# ASCL2 (Achaete-scute homolog 2), Homo sapiens

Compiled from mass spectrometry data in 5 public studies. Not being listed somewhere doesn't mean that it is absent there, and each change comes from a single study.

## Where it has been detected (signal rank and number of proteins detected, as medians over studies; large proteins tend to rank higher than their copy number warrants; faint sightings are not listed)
* SW1463 cells — #4400 of 8600 (1 study)
* jejunal enteroids — #4300 of 6700 (1 study)

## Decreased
* WEHI-092 (10 µM, 6 h) vs DMSO — human DLD-1 colorectal cancer cells — 2.3-fold (n=5)
* WEHI-092 (6 h) vs DMSO — human DLD-1 colorectal adenocarcinoma cells — 2.3-fold (n=5)
* apical-out suspension culture vs Matrigel culture, both in differentiation medium for 6 days — human jejunal enteroids derived from adult stem cells — quantified only in Matrigel enteroids (n=4)
* hypoxia vs normoxia, both at pH 7.4 — human SW1222 colorectal cancer cells — 1.9-fold (n=3)
* hypoxia vs normoxia, both at pH 6.4 — human SW1222 colorectal cancer cells — 3.6-fold (n=3)
* acidic pH 6.4 vs pH 7.4, both in hypoxia — human SW1222 colorectal cancer cells — 2.5-fold (n=3)

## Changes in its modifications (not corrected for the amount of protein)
* S142 phosphorylation (Q99929): LB-100 (4 µM, 12 h) vs untreated — human SW-480 colorectal adenocarcinoma cells — 3.6-fold lower (n=4)
* S28 phosphorylation (Q99929): LB-100 (4 µM, 12 h) vs untreated — human SW-480 colorectal adenocarcinoma cells — quantified only in untreated (n=4)